## ptpA – Low molecular weight protein-tyrosine-phosphatase in Bordetella pertussis

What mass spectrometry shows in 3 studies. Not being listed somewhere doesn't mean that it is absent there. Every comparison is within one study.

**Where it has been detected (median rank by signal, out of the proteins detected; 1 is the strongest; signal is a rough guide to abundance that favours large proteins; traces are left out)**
- cultured cells — #780 of 1400 (3 studies, 690 to 880)

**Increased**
- JN1 rplN 5'-UTR mutant vs wild type — Bordetella pertussis Tohama I bacterial cells grown in Stainer-Scholte medium — 1.7-fold (n=3)

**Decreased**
- hfq deletion vs wild type, both in iron-replete medium — Bordetella pertussis Tohama I cultured in Steiner-Scholte medium — quantified only in WT iron-replete (n=4)
- iron-depleted vs iron-replete medium, wild type — Bordetella pertussis Tohama I cultured in Steiner-Scholte medium — quantified only in WT iron-replete (n=4)